LHCA2 Photosystem I chlorophyll a/b-binding protein 2, chloroplastic in Arabidopsis thaliana [Q9SYW8]

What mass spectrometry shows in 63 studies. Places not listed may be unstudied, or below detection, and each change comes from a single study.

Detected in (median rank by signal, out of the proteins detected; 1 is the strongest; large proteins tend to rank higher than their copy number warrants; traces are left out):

- rosette [#90 of 2700 (4 studies, 45 to 200)]
- shoot [#140 of 4400 (5 studies, 100 to 900)]
- leaf [#140 of 2600 (13 studies, middle half 90 to 350)]
- whole plant [#190 of 4600 (5 studies, 25 to 1600)]
- seedling [#260 of 3500 (16 studies, middle half 220 to 570)]
- seedling (Arabidopsis thaliana with Actinacidiphila cocklensis) [#220 of 2400 (1 study)]
- seedling (Arabidopsis thaliana with Actinacidiphila bryophytorum) [#270 of 2400 (1 study)]
- leaf trichomes [#260 of 940 (1 study)]
- leaf epidermis [#560 of 3700 (1 study)]
- leaf epidermis (Arabidopsis thaliana with Fusarium graminearum) [#560 of 3600 (1 study)]
- root [#3000 of 5400 (2 studies, 540 to 5400)]

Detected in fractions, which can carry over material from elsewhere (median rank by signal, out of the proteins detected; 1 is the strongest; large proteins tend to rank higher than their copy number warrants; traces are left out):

- shoot, thylakoids [#28 of 2600 (1 study)]
- leaf, membranes [#44 of 1500 (1 study)]
- leaf, thylakoid membranes [#47 of 1100 (3 studies, 41 to 51)]
- thylakoid, stroma lamellae [#36 of 410 (1 study)]
- thylakoid, grana [#37 of 240 (1 study)]
- leaf, endogenous peptides [#50 of 210 (1 study)]
- leaf, chloroplasts [#200 of 1400 (1 study)]
- leaf, cell wall [#320 of 2300 (1 study)]
- leaf nuclei, nuclear extract [#390 of 1600 (1 study)]
- root, plasma membrane [#710 of 4800 (1 study)]
- chloroplasts [#530 of 2000 (2 studies, 88 to 980)]

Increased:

- 24 h white light vs 0 h (etiolated) — whole seedlings of Arabidopsis thaliana Col-0 grown 3 days in the dark — 9.9-fold (n=3)
- 48 h white light vs 0 h (etiolated) — whole seedlings of Arabidopsis thaliana Col-0 grown 3 days in the dark — 28-fold (n=3)
- 72 h white light vs 0 h (etiolated) — whole seedlings of Arabidopsis thaliana Col-0 grown 3 days in the dark — 71-fold (n=3)
- 96 h white light vs 0 h (etiolated) — whole seedlings of Arabidopsis thaliana Col-0 grown 3 days in the dark — 87-fold (n=3)
- light-grown vs dark-grown — Arabidopsis thaliana cell suspension cultures — quantified only in light (n=4)

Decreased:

- ciaf1-1 mutant vs wild type Col-0 — leaves of mature rosette of Arabidopsis thaliana — 1.4-fold (n=2)
- iron deficiency vs control — rosette leaves of hydroponically grown Arabidopsis thaliana Col-0 plants — 2.7-fold (n=4)
- simultaneous copper and iron deficiency vs control — rosette leaves of hydroponically grown Arabidopsis thaliana Col-0 plants — 2.6-fold (n=4)
- hypk-1 mutant vs wild type — leaves of Arabidopsis thaliana plants — 1.6-fold (n=3)
- gun1-101 clpc1 double mutant (20 days) vs wild type (11 days) — seedlings of Arabidopsis thaliana Col-0 — 4.1-fold (n=3)
- heterozygous uS10c deletion vs wild type — 3-day-old Arabidopsis thaliana seedlings — 2.6-fold (n=3)
- bpg2 mutant with heterozygous uS10c deletion vs wild type — 3-day-old Arabidopsis thaliana seedlings — 4.9-fold (n=3)
- lincomycin vs untreated, in Col-0 — 6-day-old Arabidopsis thaliana Col-0 seedlings — 130-fold (n=3)
- var1-1 mutant vs wild type, under cold stress at 12 °C — whole Arabidopsis thaliana plants — quantified only in WT cold (n=3)
- proUBQ10::sfGFP-MfnG (OMY-producing) vs wild type — shoots of 14-day-old Arabidopsis thaliana seedlings grown on MS Gelzan plates — 2.4-fold (n=3)
- carbon starvation vs control with carbon — Arabidopsis thaliana Col-0 plants — 2.1-fold (n=4)
- nitrogen starvation vs control with nitrogen — Arabidopsis thaliana Col-0 plants — 1.5-fold (n=4)
- carbon starvation vs control with carbon, in atg5 knockout — Arabidopsis thaliana plants — 5.4-fold (n=4)
- nitrogen starvation vs control with nitrogen, in atg5 knockout — Arabidopsis thaliana plants — 4.6-fold (n=4); this study has 4 more such comparisons

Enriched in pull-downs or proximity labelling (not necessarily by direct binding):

- YFP-PAD4 pull-down vs YFP alone — GFP-trap pull-downs from rosette leaves of Arabidopsis thaliana 6 h after Pf0-1 avrRps4 infiltration — 2-fold (n=4)
- SAG101-YFP pull-down vs YFP alone — GFP-trap pull-downs from rosette leaves of Arabidopsis thaliana 6 h after Pf0-1 avrRps4 infiltration — 2.2-fold (n=4)
- SWP73B-YFP pull-down vs YFP-only control — anti-GFP pull-downs from three-week-old Arabidopsis thaliana plants — 2.1-fold (n=6)
- SWP73A-YFP pull-down vs YFP-only control — anti-GFP pull-downs from three-week-old Arabidopsis thaliana plants — 2.1-fold (n=6)
- ERC1-TurboID pull-down vs TurboID alone — streptavidin pull-downs of biotinylated proteins from Arabidopsis thaliana seedlings expressing TurboID — 2.8-fold (n=3)
- NRL5-miniTurbo pull-down vs promoter-only YFP-miniTurbo, both under low water potential — miniTurbo proximity-labelling pull-downs from Arabidopsis thaliana seedlings — 2.1-fold (n=4)

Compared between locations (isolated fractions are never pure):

- purified trichomes vs trichome-depleted leaf — Arabidopsis thaliana — 15-fold lower (n=4)